== CELE_F45F2.10 (ANK_REP_REGION domain-containing protein), Caenorhabditis elegans ==

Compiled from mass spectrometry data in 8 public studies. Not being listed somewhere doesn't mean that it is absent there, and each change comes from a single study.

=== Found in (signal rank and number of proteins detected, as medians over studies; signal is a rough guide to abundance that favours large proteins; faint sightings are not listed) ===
  whole animal | #3000 of 5500 (2 studies, 2800 to 3100)
  young adult | #3000 of 5200 (2 studies, 2700 to 3400)
  whole organism | #3200 of 4800 (2 studies, 3100 to 3300)

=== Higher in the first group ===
  whole adult C. elegans worms | day 5 vs day 1 of adulthood, wild type | 1.9x (n=4)

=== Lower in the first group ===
  insoluble protein aggregates from Caenorhabditis elegans | day 6 vs day 0, wild type | 1.6x (n=3)
  whole adult C. elegans worms | daf-2(e1370) vs wild type, both at day 15 of adulthood | quantified only in WT day 15 (n=4)